## cycH – Cytochrome c-type biogenesis protein in Pseudomonas putida

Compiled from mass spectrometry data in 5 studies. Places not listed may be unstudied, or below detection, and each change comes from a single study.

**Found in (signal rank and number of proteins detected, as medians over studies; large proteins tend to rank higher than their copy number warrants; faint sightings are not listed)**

* cultured cells  no. 1000 of 2600 (5 studies, 600 to 1600)

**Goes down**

* 30 mM NaF vs no NaF in PP_3125 deletion [Pseudomonas putida KT2440 cells in early exponential growth]: 1.7x (n=3)

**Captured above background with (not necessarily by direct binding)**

* PQQ2 probe vs native PQQ [Pseudomonas putida KT2440 cells labeled in situ and enriched on streptavidin]: 2.9x (n=4)